**NAD(P)H dehydrogenase (quinone) (LOC100789057) in Glycine max**

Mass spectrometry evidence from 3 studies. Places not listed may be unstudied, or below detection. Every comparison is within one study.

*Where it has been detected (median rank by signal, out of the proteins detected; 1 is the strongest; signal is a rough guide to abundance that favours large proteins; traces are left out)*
root	#250 of 5500 (1 study)
radicle	#750 of 3100 (1 study)
leaf	#3800 of 7200 (1 study)

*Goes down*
50 mM CaCl2 vs water, in radicles of germinating soybean seeds: 2.5x (n=3)